## TIPRL TIP41-like protein, Bos taurus [A0A3Q1MI24]

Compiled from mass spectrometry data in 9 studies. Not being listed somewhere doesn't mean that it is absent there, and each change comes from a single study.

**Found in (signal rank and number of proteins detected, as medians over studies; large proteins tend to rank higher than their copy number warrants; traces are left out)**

* myoblasts — #1000 of 4800 (1 study)
* granulosa cells — #1100 of 4100 (1 study)
* submandibular gland — #1200 of 3100 (1 study)
* anterior pituitary — #1500 of 3800 (1 study)
* arcuate nucleus — #1800 of 4300 (1 study)
* MDBK cells (Bos taurus with Caprine alphaherpesvirus 1) — #1600 of 3100 (1 study)
* MDBK cells — #1600 of 3100 (1 study)
* kidney — #2000 of 5200 (1 study)
* sperm — #1600 of 2500 (1 study)
* testis — #2300 of 4400 (1 study)